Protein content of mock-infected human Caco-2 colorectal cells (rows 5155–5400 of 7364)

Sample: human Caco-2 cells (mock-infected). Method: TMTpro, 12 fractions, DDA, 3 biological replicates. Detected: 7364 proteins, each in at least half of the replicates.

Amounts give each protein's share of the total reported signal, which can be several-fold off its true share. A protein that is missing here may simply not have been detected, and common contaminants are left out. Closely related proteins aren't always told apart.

| rank | gene | name | amount (ppm) |
| --- | --- | --- | --- |
| 5155 | WBP2 | WW domain-binding protein 2 | 7.5 |
| 5156 | ARMC9 | LisH domain-containing protein ARMC9 | 7.5 |
| 5157 | BORCS6 | BLOC-1-related complex subunit 6 | 7.5 |
| 5158 | GID8 | Glucose-induced degradation protein 8 homolog | 7.5 |
| 5159 | ARAF | Serine/threonine-protein kinase A-Raf | 7.5 |
| 5160 | TBC1D17 | TBC1 domain family member 17 | 7.5 |
| 5161 | PITX1 | Pituitary homeobox 1 | 7.5 |
| 5162 | CAMSAP2 | Calmodulin-regulated spectrin-associated protein 2 | 7.5 |
| 5163 | DDX59 | Probable ATP-dependent RNA helicase DDX59 | 7.5 |
| 5164 | ZNF385A | Zinc finger protein 385A | 7.5 |
| 5165 | DCAF6 | DDB1- and CUL4-associated factor 6 | 7.5 |
| 5166 | GDAP2 | Ganglioside-induced differentiation-associated protein 2 | 7.5 |
| 5167 | TMT1A | Thiol S-methyltransferase TMT1A | 7.5 |
| 5168 | MLLT3 | Protein AF-9 | 7.5 |
| 5169 | SLC27A1 | Long-chain fatty acid transport protein 1 | 7.5 |
| 5170 | LYRM7 | Complex III assembly factor LYRM7 | 7.4 |
| 5171 | RPUSD3 | Mitochondrial mRNA pseudouridine synthase RPUSD3 | 7.4 |
| 5172 | USP16 | Ubiquitin carboxyl-terminal hydrolase 16 | 7.4 |
| 5173 | TSPAN15 | Tetraspanin-15 | 7.4 |
| 5174 | MRM1 | rRNA methyltransferase 1, mitochondrial | 7.4 |
| 5175 | CORO7 | Coronin-7 | 7.4 |
| 5176 | EMSY | BRCA2-interacting transcriptional repressor EMSY | 7.4 |
| 5177 | FKBPL | FK506-binding protein-like | 7.4 |
| 5178 | DENND4C | DENN domain-containing protein 4C | 7.4 |
| 5179 | AKAP5 | A-kinase anchor protein 5 | 7.4 |
| 5180 | PHF8 | Histone lysine demethylase PHF8 | 7.4 |
| 5181 | PPP1R12C | Protein phosphatase 1 regulatory subunit 12C | 7.4 |
| 5182 | XPO4 | Exportin-4 | 7.4 |
| 5183 | PAIP2 | Polyadenylate-binding protein-interacting protein 2 | 7.4 |
| 5184 | PRR12 | Proline-rich protein 12 | 7.4 |
| 5185 | TIMM10 | Mitochondrial import inner membrane translocase subunit Tim10 | 7.4 |
| 5186 | PTGFRN | Prostaglandin F2 receptor negative regulator | 7.4 |
| 5187 | SRGAP1 | SLIT-ROBO Rho GTPase-activating protein 1 | 7.3 |
| 5188 | USP4 | Ubiquitin carboxyl-terminal hydrolase 4 | 7.3 |
| 5189 | PI4KB | Phosphatidylinositol 4-kinase beta | 7.3 |
| 5190 | BMP2K | BMP-2-inducible protein kinase | 7.3 |
| 5191 | CLN6 | Ceroid-lipofuscinosis neuronal protein 6 | 7.3 |
| 5192 | PUS10 | tRNA pseudouridine synthase Pus10 | 7.3 |
| 5193 | NR3C1 | Glucocorticoid receptor | 7.3 |
| 5194 | XIAP | E3 ubiquitin-protein ligase XIAP | 7.3 |
| 5195 | CFAP298 | Cilia- and flagella-associated protein 298 | 7.3 |
| 5196 | ISCA1 | Iron-sulfur cluster assembly 1 homolog, mitochondrial | 7.3 |
| 5197 | INPP5A | Inositol polyphosphate-5-phosphatase A | 7.3 |
| 5198 | ITGA5 | Integrin alpha-5 | 7.3 |
| 5199 | HSP90AA2P | Heat shock protein HSP 90-alpha A2 | 7.3 |
| 5200 | TMA16 | Translation machinery-associated protein 16 | 7.3 |
| 5201 | AFAP1 | Actin filament-associated protein 1 | 7.3 |
| 5202 | DHRSX | Polyprenol dehydrogenase | 7.3 |
| 5203 | ACYP1 | Acylphosphatase-1 | 7.3 |
| 5204 | WDR7 | WD repeat-containing protein 7 | 7.3 |
| 5205 | HYPK | Huntingtin-interacting protein K | 7.2 |
| 5206 | RFX1 | MHC class II regulatory factor RFX1 | 7.2 |
| 5207 | UBE2J2 | Ubiquitin-conjugating enzyme E2 J2 | 7.2 |
| 5208 | SAP30 | Histone deacetylase complex subunit SAP30 | 7.2 |
| 5209 | CDR2L | Cerebellar degeneration-related protein 2-like | 7.2 |
| 5210 | NMI | N-myc-interactor | 7.2 |
| 5211 | DCAF16 | DDB1- and CUL4-associated factor 16 | 7.2 |
| 5212 | MTM1 | Myotubularin | 7.2 |
| 5213 | CHMP6 | Charged multivesicular body protein 6 | 7.2 |
| 5214 | UBE2G1 | Ubiquitin-conjugating enzyme E2 G1 | 7.2 |
| 5215 | RAB38 | Ras-related protein Rab-38 | 7.2 |
| 5216 | TBC1D10A | TBC1 domain family member 10A | 7.2 |
| 5217 | PTPRM | Receptor-type tyrosine-protein phosphatase mu | 7.2 |
| 5218 | SETD7 | Histone-lysine N-methyltransferase SETD7 | 7.2 |
| 5219 | SYF2 | Pre-mRNA-splicing factor SYF2 | 7.2 |
| 5220 | RBM15B | Putative RNA-binding protein 15B | 7.2 |
| 5221 | ZBTB11 | Zinc finger and BTB domain-containing protein 11 | 7.2 |
| 5222 | UBN1 | Ubinuclein-1 | 7.2 |
| 5223 | ARHGAP23 | Rho GTPase-activating protein 23 | 7.2 |
| 5224 | RC3H1 | Roquin-1 | 7.2 |
| 5225 | BSPRY | B box and SPRY domain-containing protein | 7.1 |
| 5226 | SMG6 | Telomerase-binding protein EST1A | 7.1 |
| 5227 | AHCYL2 | Adenosylhomocysteinase 3 | 7.1 |
| 5228 | CHD6 | Chromodomain-helicase-DNA-binding protein 6 | 7.1 |
| 5229 | RNF185 | E3 ubiquitin-protein ligase RNF185 | 7.1 |
| 5230 | STX8 | Syntaxin-8 | 7.1 |
| 5231 | NOTCH2 | Neurogenic locus notch homolog protein 2 | 7.1 |
| 5232 | TBCC | Tubulin-specific chaperone C | 7.1 |
| 5233 | HPS5 | BLOC-2 complex member HPS5 | 7.1 |
| 5234 | PATZ1 | POZ-, AT hook-, and zinc finger-containing protein 1 | 7.1 |
| 5235 | TSC22D2 | TSC22 domain family protein 2 | 7.1 |
| 5236 | ENPP1 | Ectonucleotide pyrophosphatase/phosphodiesterase family member 1 | 7 |
| 5237 | TMEM186 | Transmembrane protein 186 | 7 |
| 5238 | PPP1CC | Serine/threonine-protein phosphatase PP1-gamma catalytic subunit | 7 |
| 5239 | NKIRAS2 | NF-kappa-B inhibitor-interacting Ras-like protein 2 | 7 |
| 5240 | GALT | Galactose-1-phosphate uridylyltransferase | 7 |
| 5241 | RAB34 | Ras-related protein Rab-34 | 7 |
| 5242 | PALLD | Palladin | 7 |
| 5243 | ATXN3 | Ataxin-3 | 7 |
| 5244 | NDRG1 | Protein NDRG1 | 7 |
| 5245 | SAMD9 | Sterile alpha motif domain-containing protein 9 | 6.9 |
| 5246 | LRRC8E | Volume-regulated anion channel subunit LRRC8E | 6.9 |
| 5247 | RNF2 | E3 ubiquitin-protein ligase RING2 | 6.9 |
| 5248 | PHKA2 | Phosphorylase b kinase regulatory subunit alpha, liver isoform | 6.9 |
| 5249 | CLCN5 | H(+)/Cl(-) exchange transporter 5 | 6.9 |
| 5250 | CABIN1 | Calcineurin-binding protein cabin-1 | 6.9 |
| 5251 | CIB1 | Calcium and integrin-binding protein 1 | 6.9 |
| 5252 | HSPB8 | Heat shock protein beta-8 | 6.9 |
| 5253 | MBD1 | Methyl-CpG-binding domain protein 1 | 6.9 |
| 5254 | HAX1 | HCLS1-associated protein X-1 | 6.9 |
| 5255 | APOBEC3C | DNA dC->dU-editing enzyme APOBEC-3C | 6.8 |
| 5256 | SERINC3 | Serine incorporator 3 | 6.8 |
| 5257 | CMC1 | COX assembly mitochondrial protein homolog | 6.8 |
| 5258 | DGKA | Diacylglycerol kinase alpha | 6.8 |
| 5259 | TCEA3 | Transcription elongation factor A protein 3 | 6.8 |
| 5260 | DLG5 | Disks large homolog 5 | 6.8 |
| 5261 | TENM3 | Teneurin-3 | 6.8 |
| 5262 | ZFC3H1 | Zinc finger C3H1 domain-containing protein | 6.8 |
| 5263 | TMEM38A | Trimeric intracellular cation channel type A | 6.8 |
| 5264 | RIOK2 | Serine/threonine-protein kinase RIO2 | 6.8 |
| 5265 | DPP8 | Dipeptidyl peptidase 8 | 6.8 |
| 5266 | ARG2 | Arginase-2, mitochondrial | 6.8 |
| 5267 | ZNF579 | Zinc finger protein 579 | 6.8 |
| 5268 | GSPT2 | Eukaryotic peptide chain release factor GTP-binding subunit ERF3B | 6.8 |
| 5269 | KMT2B | Histone-lysine N-methyltransferase 2B | 6.8 |
| 5270 | BUB1B | Mitotic checkpoint serine/threonine-protein kinase BUB1 beta | 6.8 |
| 5271 | SEC61A2 | Protein transport protein Sec61 subunit alpha isoform 2 | 6.8 |
| 5272 | MRTFB | Myocardin-related transcription factor B | 6.8 |
| 5273 | PLXNC1 | Plexin-C1 | 6.8 |
| 5274 | GNG12 | Guanine nucleotide-binding protein G(I)/G(S)/G(O) subunit gamma-12 | 6.8 |
| 5275 | RSRC2 | Arginine/serine-rich coiled-coil protein 2 | 6.8 |
| 5276 | HAUS6 | HAUS augmin-like complex subunit 6 | 6.8 |
| 5277 | MTARC2 | Mitochondrial amidoxime reducing component 2 | 6.7 |
| 5278 | TSR3 | 18S rRNA aminocarboxypropyltransferase | 6.7 |
| 5279 | PYGO2 | Pygopus homolog 2 | 6.7 |
| 5280 | PPP6R2 | Serine/threonine-protein phosphatase 6 regulatory subunit 2 | 6.7 |
| 5281 | CIAO2B | Cytosolic iron-sulfur assembly component 2B | 6.7 |
| 5282 | AJUBA | LIM domain-containing protein ajuba | 6.7 |
| 5283 | AHR | Aryl hydrocarbon receptor | 6.7 |
| 5284 | LCMT1 | Leucine carboxyl methyltransferase 1 | 6.7 |
| 5285 | SEC11C | Signal peptidase complex catalytic subunit SEC11C | 6.7 |
| 5286 | SEL1L3 | Protein sel-1 homolog 3 | 6.7 |
| 5287 | CEP41 | Centrosomal protein of 41 kDa | 6.7 |
| 5288 | ELOVL5 | Very long chain fatty acid elongase 5 | 6.7 |
| 5289 | MAP3K1 | Mitogen-activated protein kinase kinase kinase 1 | 6.7 |
| 5290 | UBR1 | E3 ubiquitin-protein ligase UBR1 | 6.7 |
| 5291 | NAA20 | N-alpha-acetyltransferase 20 | 6.7 |
| 5292 | FKRP | Ribitol 5-phosphate transferase FKRP | 6.7 |
| 5293 | PFKFB4 | 6-phosphofructo-2-kinase/fructose-2,6-bisphosphatase 4 | 6.7 |
| 5294 | MAN1A2 | Mannosyl-oligosaccharide 1,2-alpha-mannosidase IB | 6.7 |
| 5295 | DNAJC25 | DnaJ homolog subfamily C member 25 | 6.7 |
| 5296 | FLCN | Folliculin | 6.6 |
| 5297 | VPS37B | Vacuolar protein sorting-associated protein 37B | 6.6 |
| 5298 | PAK6 | Serine/threonine-protein kinase PAK 6 | 6.6 |
| 5299 | RABGEF1 | Rab5 GDP/GTP exchange factor | 6.6 |
| 5300 | RPUSD2 | Pseudouridylate synthase RPUSD2 | 6.6 |
| 5301 | LETMD1 | LETM1 domain-containing protein 1 | 6.6 |
| 5302 | CASKIN2 | Caskin-2 | 6.6 |
| 5303 | VPS41 | Vacuolar protein sorting-associated protein 41 homolog | 6.6 |
| 5304 | RMC1 | Regulator of MON1-CCZ1 complex | 6.6 |
| 5305 | DNMBP | Dynamin-binding protein | 6.6 |
| 5306 | MARCHF5 | E3 ubiquitin-protein ligase MARCHF5 | 6.6 |
| 5307 | HJURP | Holliday junction recognition protein | 6.6 |
| 5308 | RNF14 | E3 ubiquitin-protein ligase RNF14 | 6.6 |
| 5309 | KCT2 | Keratinocyte-associated transmembrane protein 2 | 6.6 |
| 5310 | GGT7 | Glutathione hydrolase 7 | 6.6 |
| 5311 | AP4E1 | AP-4 complex subunit epsilon-1 | 6.6 |
| 5312 | FBXO38 | F-box only protein 38 | 6.6 |
| 5313 | UNC119 | Protein unc-119 homolog A | 6.6 |
| 5314 | GCFC2 | Intron Large complex component GCFC2 | 6.6 |
| 5315 | PCNT | Pericentrin | 6.6 |
| 5316 | PEDS1 | Plasmanylethanolamine desaturase 1 | 6.5 |
| 5317 | ANAPC4 | Anaphase-promoting complex subunit 4 | 6.5 |
| 5318 | CXXC5 | CXXC-type zinc finger protein 5 | 6.5 |
| 5319 | ZHX3 | Zinc fingers and homeoboxes protein 3 | 6.5 |
| 5320 | CDC42BPG | Serine/threonine-protein kinase MRCK gamma | 6.5 |
| 5321 | TBC1D10B | TBC1 domain family member 10B | 6.5 |
| 5322 | STX17 | Syntaxin-17 | 6.5 |
| 5323 | GEMIN8 | Gem-associated protein 8 | 6.5 |
| 5324 | TRIM16 | Tripartite motif-containing protein 16 | 6.5 |
| 5325 | FBXO28 | F-box only protein 28 | 6.5 |
| 5326 | MT-ND5 | NADH-ubiquinone oxidoreductase chain 5 | 6.5 |
| 5327 | TRIO | Triple functional domain protein | 6.5 |
| 5328 | PUSL1 | tRNA pseudouridine synthase-like 1 | 6.5 |
| 5329 | PDGFRA | Platelet-derived growth factor receptor alpha | 6.5 |
| 5330 | TGFBR1 | TGF-beta receptor type-1 | 6.5 |
| 5331 | CAAP1 | Caspase activity and apoptosis inhibitor 1 | 6.5 |
| 5332 | RRAGA | Ras-related GTP-binding protein A | 6.5 |
| 5333 | SNIP1 | Smad nuclear-interacting protein 1 | 6.5 |
| 5334 | MON1B | Vacuolar fusion protein MON1 homolog B | 6.5 |
| 5335 | OSGEP | tRNA N6-adenosine threonylcarbamoyltransferase | 6.5 |
| 5336 | NRDE2 | Nuclear exosome regulator NRDE2 | 6.4 |
| 5337 | MRPS14 | Small ribosomal subunit protein uS14m | 6.4 |
| 5338 | HMG20B | SWI/SNF-related matrix-associated actin-dependent regulator of chromatin subfamily E member 1-related | 6.4 |
| 5339 | CEACAM6 | Cell adhesion molecule CEACAM6 | 6.4 |
| 5340 | LRCH4 | Leucine-rich repeat and calponin homology domain-containing protein 4 | 6.4 |
| 5341 | FBXL20 | F-box/LRR-repeat protein 20 | 6.4 |
| 5342 | B4GALT7 | Beta-1,4-galactosyltransferase 7 | 6.4 |
| 5343 | CHRAC1 | Chromatin accessibility complex protein 1 | 6.4 |
| 5344 | XYLT2 | Xylosyltransferase 2 | 6.4 |
| 5345 | PHF23 | PHD finger protein 23 | 6.4 |
| 5346 | MTMR9 | Myotubularin-related protein 9 | 6.4 |
| 5347 | NSMAF | Protein FAN | 6.4 |
| 5348 | NBEAL1 | Neurobeachin-like protein 1 | 6.4 |
| 5349 | ETV6 | Transcription factor ETV6 | 6.4 |
| 5350 | IFI30 | Gamma-interferon-inducible lysosomal thiol reductase | 6.4 |
| 5351 | SEMA4C | Semaphorin-4C | 6.4 |
| 5352 | ARHGEF10 | Rho guanine nucleotide exchange factor 10 | 6.4 |
| 5353 | SEC22A | Vesicle-trafficking protein SEC22a | 6.3 |
| 5354 | PRAF2 | PRA1 family protein 2 | 6.3 |
| 5355 | CEP76 | Centrosomal protein of 76 kDa | 6.3 |
| 5356 | SETDB1 | Histone-lysine N-methyltransferase SETDB1 | 6.3 |
| 5357 | KIF20B | Kinesin-like protein KIF20B | 6.3 |
| 5358 | XAGE2 | X antigen family member 2 | 6.3 |
| 5359 | RAD17 | Cell cycle checkpoint protein RAD17 | 6.3 |
| 5360 | PLXNA3 | Plexin-A3 | 6.3 |
| 5361 | SIRT2 | NAD-dependent protein deacetylase sirtuin-2 | 6.3 |
| 5362 | ZDHHC20 | Palmitoyltransferase ZDHHC20 | 6.3 |
| 5363 | VKORC1 | Vitamin K epoxide reductase complex subunit 1 | 6.3 |
| 5364 | TTPAL | Alpha-tocopherol transfer protein-like | 6.3 |
| 5365 | SH3YL1 | SH3 domain-containing YSC84-like protein 1 | 6.3 |
| 5366 | DCTN5 | Dynactin subunit 5 | 6.3 |
| 5367 | VPS8 | Vacuolar protein sorting-associated protein 8 homolog | 6.3 |
| 5368 | NOMO1 | BOS complex subunit NOMO1 | 6.3 |
| 5369 | COQ7 | NADPH-dependent 3-demethoxyubiquinone 3-hydroxylase, mitochondrial | 6.3 |
| 5370 | CACTIN | Splicing factor Cactin | 6.3 |
| 5371 | STIM2 | Stromal interaction molecule 2 | 6.3 |
| 5372 | GPAM | Glycerol-3-phosphate acyltransferase 1, mitochondrial | 6.3 |
| 5373 | LXN | Latexin | 6.3 |
| 5374 | CAV2 | Caveolin-2 | 6.2 |
| 5375 | ALAS1 | 5-aminolevulinate synthase, non-specific, mitochondrial | 6.2 |
| 5376 | VWA1 | von Willebrand factor A domain-containing protein 1 | 6.2 |
| 5377 | CUL7 | Cullin-7 | 6.2 |
| 5378 | SLC7A8 | Large neutral amino acids transporter small subunit 2 | 6.2 |
| 5379 | HSCB | Iron-sulfur cluster co-chaperone protein HscB | 6.2 |
| 5380 | TMEM126B | Complex I assembly factor TMEM126B, mitochondrial | 6.2 |
| 5381 | KDM3A | Lysine-specific demethylase 3A | 6.2 |
| 5382 | COMMD5 | COMM domain-containing protein 5 | 6.2 |
| 5383 | CLEC16A | Protein CLEC16A | 6.2 |
| 5384 | SLC9A1 | Sodium/hydrogen exchanger 1 | 6.2 |
| 5385 | SAMD4B | Protein Smaug homolog 2 | 6.2 |
| 5386 | PISD | Phosphatidylserine decarboxylase proenzyme, mitochondrial | 6.2 |
| 5387 | SUPT7L | STAGA complex 65 subunit gamma | 6.2 |
| 5388 | SYNPO | Synaptopodin | 6.2 |
| 5389 | SGSH | N-sulphoglucosamine sulphohydrolase | 6.2 |
| 5390 | PGAP4 | GPI-N-acetylgalactosamine transferase PGAP4 | 6.2 |
| 5391 | CPNE2 | Copine-2 | 6.2 |
| 5392 | SMAD2 | Mothers against decapentaplegic homolog 2 | 6.2 |
| 5393 | WDR83 | WD repeat domain-containing protein 83 | 6.2 |
| 5394 | CCDC88A | Girdin | 6.2 |
| 5395 | MICA | MHC class I polypeptide-related sequence A | 6.2 |
| 5396 | PIK3R2 | Phosphatidylinositol 3-kinase regulatory subunit beta | 6.2 |
| 5397 | GGA3 | ADP-ribosylation factor-binding protein GGA3 | 6.2 |
| 5398 | KATNA1 | Katanin p60 ATPase-containing subunit A1 | 6.2 |
| 5399 | RAD54L2 | Helicase ARIP4 | 6.1 |
| 5400 | GGA2 | ADP-ribosylation factor-binding protein GGA2 | 6.1 |